== Plasma triacylglycerol composition in untreated Beagle dogs ==

Beagle dogs on a standard kibble diet were fasted overnight, and jugular plasma was taken before a long tetracosactide infusion began. Triacylglycerols were measured as summed compositions, giving total acyl carbons and double bonds per species.

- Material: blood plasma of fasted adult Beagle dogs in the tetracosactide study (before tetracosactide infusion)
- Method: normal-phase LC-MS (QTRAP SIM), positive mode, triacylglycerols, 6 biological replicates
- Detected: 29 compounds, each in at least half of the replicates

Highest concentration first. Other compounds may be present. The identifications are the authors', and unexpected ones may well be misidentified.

1. TG 52:3
2. TG 52:4
3. TG 52:5
4. TG 54:4
5. TG 54:6
6. TG 52:2
7. TG 56:6
8. TG 50:2
9. TG 54:5
10. TG 50:3
11. TG 54:3
12. TG 50:4
13. TG 48:3
14. TG 48:1
15. TG 56:5
16. TG 48:2
17. TG 54:2
18. TG 50:1
19. TG 57:1
20. TG 52:1
21. TG 51:3
22. TG 46:2
23. TG 57:3
24. TG 51:2
25. TG 50:0
26. TG 54:1
27. TG 51:1
28. TG 53:2
29. TG 51:0; found in 5 of 6

Most of the signal falls in the C52 and C54 species with two to six double bonds, mostly the combinations expected from palmitate, oleate and linoleate. The odd-chain species near the bottom are minor, as expected, since odd-chain fatty acids are scarce in dog tissues.